Os02g0187500 protein (Os02g0187500) in Oryza sativa

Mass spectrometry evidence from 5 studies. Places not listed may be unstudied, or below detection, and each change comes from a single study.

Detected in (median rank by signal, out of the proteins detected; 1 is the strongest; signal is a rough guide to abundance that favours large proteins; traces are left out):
leaf | #1600 of 7500 (3 studies, 1200 to 3400)
seed | #1500 of 6000 (1 study)
seedling | #1500 of 4200 (1 study)
shoot | #2100 of 4300 (1 study)
shoot (Oryza sativa with Rhizoctonia solani) | #2300 of 4300 (1 study)